Callithrix jacchus Uncharacterized protein (CALD1) [F7HTQ3]

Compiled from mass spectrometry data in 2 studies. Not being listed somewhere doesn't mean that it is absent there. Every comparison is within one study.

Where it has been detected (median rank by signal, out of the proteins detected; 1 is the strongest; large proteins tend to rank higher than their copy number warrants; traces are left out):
testicular peritubular cells — rank 17 of 2200 (1 study)
testis — rank 360 of 2500 (1 study)

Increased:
bleomycin (25 µg/ml, 24 h, analysed after 10 days) vs DMSO vehicle [immortalized marmoset testicular peritubular cells (iMKTPC) in culture]: 2.4x (n=4)